# Homo sapiens DENND4C (DENN domain-containing protein 4C) (entries 1 to 213 of 639)

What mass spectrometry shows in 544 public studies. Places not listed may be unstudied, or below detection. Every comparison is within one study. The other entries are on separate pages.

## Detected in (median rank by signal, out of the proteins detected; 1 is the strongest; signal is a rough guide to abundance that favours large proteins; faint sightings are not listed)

melanoma tumor | rank 140 of 2700 (1 study)
A549-hACE2 cells | rank 540 of 6700 (1 study)
AGS cells | rank 490 of 5300 (3 studies, 480 to 2700)
placenta barrier model | rank 610 of 7000 (1 study)
A549-hACE2 cells (Homo sapiens with Severe acute respiratory syndrome coronavirus 2) | rank 600 of 6700 (1 study)
RC-K8 cells | rank 800 of 7800 (1 study)
LS180 cells | rank 1000 of 11000 (1 study)
pleura | rank 760 of 5500 (1 study)
iPSC-derived retinal pigment epithelium | rank 900 of 7600 (1 study)
A-498 cells | rank 970 of 7400 (1 study)
OCI-Ly1 cells | rank 1100 of 7900 (1 study)
A549 cells (Homo sapiens with Simian adenovirus Y25 with Severe acute respiratory syndrome coronavirus 2) | rank 1000 of 6400 (1 study)
LS1034 cells | rank 1300 of 7900 (1 study)
hCMEC/D3 cells | rank 1200 of 5500 (2 studies, 800 to 1500)
NCI-H660 cells | rank 1500 of 9500 (1 study)
renal proximal tubular epithelial cells (Homo sapiens with BK polyomavirus) | rank 1400 of 7500 (1 study)
KM12L4a cells | rank 1200 of 5600 (1 study)
renal proximal tubular epithelial cells | rank 1400 of 7500 (1 study)
HPAC cells | rank 1300 of 6100 (1 study)
UT-7 cells | rank 1300 of 5900 (1 study)
kidney tubular epithelial cells | rank 1600 of 9200 (1 study)
colon organoids | rank 1200 of 5400 (2 studies, 860 to 1600)
SW1463 cells | rank 1600 of 8600 (1 study)
GP2d cells | rank 1400 of 6200 (1 study)
monocyte-derived macrophages | rank 1100 of 3900 (6 studies, 350 to 1800)
synovial membrane | rank 1500 of 7000 (1 study)
Hs 578T cells | rank 1400 of 5500 (1 study)
terminal ileum | rank 750 of 1500 (1 study)
NCI-H929 cells | rank 1800 of 8500 (1 study)
mesangial cells | rank 1600 of 6800 (1 study)
intestinal epithelial cell monolayers | rank 1400 of 5500 (1 study)
HMy2.C1R cells | rank 1800 of 7700 (1 study)
ovarian clear cell carcinoma cells | rank 1600 of 6100 (1 study)
MCF7 and T47D cells | rank 1800 of 7400 (1 study)
colorectal cancer organoids | rank 1600 of 6300 (2 studies, 620 to 2700)
JJN-3 cells | rank 1900 of 8400 (1 study)
sweat | rank 640 of 920 (2 studies, 620 to 660)
LM2 cells | rank 1800 of 7400 (1 study)
KBM-7 cells | rank 1800 of 7500 (1 study)
BT-20 cells | rank 1900 of 8100 (1 study)
D283 Med cells | rank 2100 of 9600 (1 study)
A549 cells (Homo sapiens with Severe acute respiratory syndrome coronavirus 2) | rank 1700 of 6000 (2 studies)
HCCLM3 cells | rank 1700 of 5800 (1 study)
urothelial cells (Homo sapiens with BK polyomavirus) | rank 2000 of 7500 (1 study)
macrophages | rank 1400 of 3600 (2 studies, 1200 to 1600)
cultured breast cell line | rank 2000 of 6900 (1 study)
cancer cell lines | rank 2000 of 6900 (2 studies, 1800 to 2200)
patient-derived tumoroids | rank 1900 of 6600 (1 study)
NCI-H1568 cells | rank 2000 of 7200 (1 study)
A549 cells (Homo sapiens with Influenza B virus) | rank 1700 of 5300 (1 study)
urothelial cells | rank 2100 of 7500 (1 study)
HCT-15 cells | rank 1700 of 5400 (1 study)
soleus muscle | rank 1800 of 5800 (1 study)
DKFZ-BT40 cells | rank 1800 of 5600 (1 study)
SNU-C5 cells (Homo sapiens with Escherichia coli) | rank 2300 of 9100 (1 study)
bronchoalveolar lavage fluid | rank 1600 of 4600 (1 study)
HFFF2 cells | rank 2000 of 6700 (1 study)
kidney tubulointerstitium | rank 2000 of 6800 (1 study)
cancer-associated fibroblasts | rank 1900 of 6400 (1 study)
mesenchymal stem cells | rank 2200 of 7500 (1 study)
HFFF2 cells (Homo sapiens with Human betaherpesvirus 5) | rank 2100 of 6800 (1 study)
pancreatic tumor | rank 2200 of 7600 (3 studies, 850 to 2600)
enteroids | rank 2000 of 6300 (1 study)
SNU-C5 cells | rank 2300 of 8000 (1 study)
mammary xenograft tumor (Homo sapiens with Mus musculus) | rank 2300 of 8100 (1 study)
A549 cells (Homo sapiens with Influenza A virus) | rank 2200 of 7100 (4 studies, 1900 to 3000)
GSC456 glioblastoma stem cells | rank 2200 of 7000 (1 study)
liver sinusoidal endothelial cells | rank 2100 of 6800 (1 study)
intestinal organoid monolayers (Homo sapiens with microbial community) | rank 2100 of 6300 (1 study)
KM12SM cells | rank 2200 of 6700 (1 study)
SK-MEL-28 cells | rank 2800 of 11000 (1 study)
BT-549 cells | rank 2300 of 7000 (3 studies, 1400 to 2600)
NB1 cells | rank 2500 of 8300 (2 studies, 850 to 4200)
colon goblet cells | rank 2300 of 6800 (1 study)
blood platelets | rank 1700 of 3700 (2 studies, 1200 to 2200)
bone marrow mesenchymal stem cells | rank 2400 of 7100 (1 study)
A549 cells | rank 2300 of 6900 (21 studies, middle half 1800 to 3400)
iPSC-derived microglia | rank 2300 of 6700 (2 studies, 1600 to 3000)
CD3+ T cells | rank 1600 of 3100 (1 study)
DKFZ-BT66 cells | rank 2200 of 5700 (1 study)
SK-BR-3 cells | rank 2100 of 5700 (2 studies, 1800 to 2500)
HFFF-TERT fibroblasts (Homo sapiens with human cytomegalovirus) | rank 2200 of 5800 (1 study)
T-ALL cells | rank 2500 of 7500 (1 study)
colorectal tumor | rank 2600 of 8000 (2 studies, 710 to 4500)
CD8+ CAR-T cells | rank 2400 of 6400 (1 study)
CD4+CCR6+ T cells | rank 2100 of 5000 (1 study)
iPSC-derived macrophages | rank 2000 of 4500 (4 studies, 970 to 2100)
coronary artery smooth muscle cells | rank 1800 of 3800 (1 study)
giant cell tumor of bone cells | rank 2500 of 7000 (1 study)
dermal microvascular endothelial cells | rank 2400 of 6700 (2 studies, 2100 to 2800)
osteoblasts | rank 2500 of 7100 (1 study)
OV81.2 cells | rank 2600 of 7200 (1 study)
TEX cells | rank 2500 of 6800 (1 study)
frontal cortex | rank 2000 of 4100 (1 study)
MCF7 cells | rank 2600 of 7300 (12 studies, middle half 1800 to 4000)
liver spheroids | rank 2400 of 5900 (1 study)
organotypic epidermis | rank 2500 of 6700 (1 study)
MRC-5 cells (Homo sapiens with Simian adenovirus Y25 with Severe acute respiratory syndrome coronavirus 2) | rank 2400 of 5900 (1 study)
LNCaP AI cells | rank 2500 of 6700 (1 study)
MRC-5 cells | rank 2400 of 5900 (1 study)
epidermis | rank 1600 of 2600 (1 study)
ARPE-19 cells | rank 2500 of 6600 (2 studies, 1900 to 3200)
THP-1 macrophages | rank 2500 of 6300 (2 studies, 1800 to 3200)
VCaP cells | rank 2500 of 6300 (2 studies, 1800 to 3200)
naive T cells | rank 2400 of 5400 (1 study)
A549-ACE2 cells (Homo sapiens with Severe acute respiratory syndrome coronavirus 2) | rank 2500 of 6000 (2 studies, 1600 to 3400)
lentoid bodies | rank 3000 of 8700 (1 study)
AsPC-1 cells | rank 2600 of 6700 (1 study)
MIA PaCa-2 cells | rank 2700 of 6900 (4 studies, 2000 to 4300)
microglia | rank 2800 of 7200 (1 study)
A549-ACE2 cells | rank 2500 of 6000 (2 studies, 1700 to 3400)
transplanted colon organoids | rank 2200 of 4700 (1 study)
TIG-3 cells | rank 2700 of 6700 (1 study)
pancreatic neuroendocrine neoplasm | rank 2800 of 7000 (1 study)
memory T cells | rank 2500 of 5500 (1 study)
1321N1 cells | rank 3400 of 11000 (1 study)
KM12 cells | rank 2500 of 5500 (2 studies, 2200 to 2800)
lung | rank 2800 of 7300 (4 studies, 2100 to 3600)
nasal mucosa | rank 2100 of 4000 (1 study)
U937 cells | rank 2800 of 6800 (2 studies, 1600 to 3900)
tumor | rank 2700 of 6200 (1 study)
U251 cells | rank 2700 of 6600 (2 studies, 2600 to 2800)
naive pluripotent stem cells | rank 2200 of 4300 (1 study)
esophagus | rank 2600 of 6000 (1 study)
MEL202 R625G-DEG cells | rank 3000 of 7900 (1 study)
MelJuSo cells | rank 2800 of 6700 (1 study)
peripheral blood mononuclear cells | rank 2700 of 6100 (4 studies, 1700 to 3400)
skin tumor | rank 2800 of 6500 (1 study)
A549 cells (Homo sapiens with Human adenovirus C serotype 5) | rank 2600 of 5600 (1 study)
WaGa cells (Homo sapiens with Merkel cell polyomavirus) | rank 2300 of 4200 (1 study)
right atrium | rank 2500 of 5200 (2 studies, 1800 to 3300)
U-87 MG cells | rank 1800 of 2500 (1 study)
low-grade serous ovarian carcinoma cell lines | rank 2600 of 5500 (1 study)
LNCaP cells | rank 3000 of 7400 (2 studies, 2700 to 3400)
pancreas | rank 2800 of 6200 (3 studies, 2700 to 3100)
fibroblasts (Homo sapiens with Murine respirovirus) | rank 3000 of 7300 (1 study)
adipose tissue mast cells | rank 1900 of 3000 (1 study)
SCC13 cells | rank 2400 of 4400 (1 study)
Calu-3 cells (Homo sapiens with Severe acute respiratory syndrome coronavirus 2) | rank 3100 of 7500 (2 studies, 1900 to 4400)
breast tumor | rank 2500 of 4900 (3 studies, 2100 to 3300)
liver | rank 3000 of 6900 (2 studies, 2800 to 3200)
exocrine pancreas | rank 3000 of 6700 (1 study)
proximal tubular epithelial cells | rank 2900 of 6400 (1 study)
SK-N-BE(2) cells (Homo sapiens with Human alphaherpesvirus 3) | rank 2800 of 5600 (1 study)
skin-derived mast cells | rank 2400 of 4100 (1 study)
hepatic progenitor cells | rank 2100 of 3400 (1 study)
skin mast cells | rank 2000 of 2900 (1 study)
sperm | rank 3100 of 6800 (2 studies, 1700 to 4400)
NALM-6 cells | rank 3400 of 8100 (1 study)
cultured adipocytes | rank 2900 of 6000 (1 study)
PC-3 cells | rank 3300 of 7600 (3 studies, 2700 to 4500)
testis | rank 2300 of 3900 (2 studies, 880 to 3800)
hTERT RPE-1 cells | rank 3300 of 7800 (2 studies, 2200 to 4400)
SW1990 cells | rank 3200 of 7000 (1 study)
HCT116 cells | rank 3200 of 7300 (10 studies, middle half 2900 to 3700)
HFFF-TERT fibroblasts (Homo sapiens with Human betaherpesvirus 5) | rank 3200 of 7000 (2 studies)
lung microvascular endothelial cells | rank 2600 of 4600 (1 study)
platelets | rank 2200 of 3500 (3 studies, 1600 to 2700)
DLD-1 cells | rank 2600 of 4600 (7 studies, 1900 to 3900)
fibroblasts | rank 3200 of 7000 (2 studies, 3100 to 3200)
K562 cells | rank 3300 of 7500 (11 studies, middle half 2700 to 4500)
heart left ventricle | rank 3100 of 6800 (2 studies, 2800 to 3400)
K029A cells | rank 3100 of 6600 (1 study)
pericytes (Homo sapiens with Severe acute respiratory syndrome coronavirus 2) | rank 3100 of 6500 (1 study)
pericytes | rank 3100 of 6500 (1 study)
cervical squamous cell carcinoma cells | rank 3000 of 6300 (1 study)
osteosarcoma cells | rank 3200 of 7100 (1 study)
right atrial appendage | rank 2400 of 3900 (1 study)
RKO cells | rank 3100 of 6500 (6 studies, 2300 to 3900)
pericytes (Homo sapiens with Human immunodeficiency virus 1 with Severe acute respiratory syndrome coronavirus 2) | rank 3100 of 6500 (1 study)
CD34+ hematopoietic stem/progenitor cells | rank 3200 of 7000 (1 study)
MDA-MB-231 cells | rank 3100 of 6500 (12 studies, middle half 2800 to 3500)
breast | rank 3100 of 6600 (2 studies, 3100 to 3200)
DU145 cells | rank 3000 of 6200 (2 studies, 3000 to 3100)
foreskin fibroblasts | rank 3300 of 7200 (1 study)
dermal fibroblasts | rank 3000 of 5900 (3 studies, 2700 to 4000)
lung tumor | rank 3000 of 5900 (2 studies, 2800 to 3100)
lymphoma cell lines | rank 3700 of 9100 (1 study)
skin | rank 2700 of 4700 (5 studies, 2100 to 3200)
granulosa cells | rank 2800 of 5200 (2 studies)
liver metastasis | rank 3300 of 7000 (1 study)
iPSC-derived astrocytes (Homo sapiens with JC polyomavirus) | rank 3400 of 7600 (1 study)
jejunal enterocytes | rank 3100 of 6200 (1 study)
H1299 cells | rank 3400 of 7500 (2 studies, 3200 to 3700)
T47D cells | rank 3000 of 5600 (3 studies, 2700 to 3600)
T cells | rank 2900 of 5300 (2 studies, 2800 to 3000)
prostate cancer organoids | rank 3400 of 7100 (1 study)
glioma stem cells | rank 3700 of 8500 (2 studies, 2900 to 4500)
1BR3-hTERT cells | rank 3500 of 7400 (1 study)
OVCAR-3 cells | rank 3800 of 8700 (2 studies, 3300 to 4300)
valve interstitial cells | rank 3500 of 7600 (1 study)
carotid atherosclerotic plaque | rank 2700 of 4400 (1 study)
head and neck squamous cell carcinoma tumor | rank 3900 of 9200 (1 study)
lung adenocarcinoma cells | rank 3400 of 7100 (2 studies, 3200 to 3600)
embryonic stem cells | rank 3900 of 9000 (3 studies, 2500 to 4300)
differentiated neural progenitor cells | rank 3100 of 5900 (1 study)
Ramos cells | rank 3300 of 6600 (3 studies, 1500 to 4700)
gastric cancer cell lines | rank 3500 of 7500 (1 study)
HUVEC | rank 3500 of 7500 (4 studies, 2300 to 4600)
pancreatic cancer cells | rank 3400 of 7000 (2 studies, 2600 to 4300)
IGROV1 cells | rank 2900 of 5200 (1 study)
Panc 10.05 cells | rank 3000 of 5500 (1 study)
blood outgrowth endothelial cells | rank 3700 of 8300 (1 study)
colon | rank 3100 of 5600 (2 studies, 2500 to 3700)
glioblastoma cells | rank 3800 of 8700 (2 studies, 3800 to 3900)
trophoblast stem cells | rank 3000 of 5200 (2 studies, 2100 to 3900)
skin fibroblasts | rank 2700 of 4100 (3 studies, 1800 to 3700)
liver endothelial cells | rank 3800 of 8400 (1 study)
iPSC-derived astrocytes | rank 3400 of 6800 (4 studies, 2100 to 4800)
MDA-MB-468 cells | rank 3400 of 6700 (3 studies, 3300 to 3600)
pancreatic islets | rank 2900 of 4700 (3 studies, 1600 to 3200)
hESC-derived organoids | rank 3600 of 7200 (1 study)
brain endothelial cells | rank 3900 of 8500 (1 study)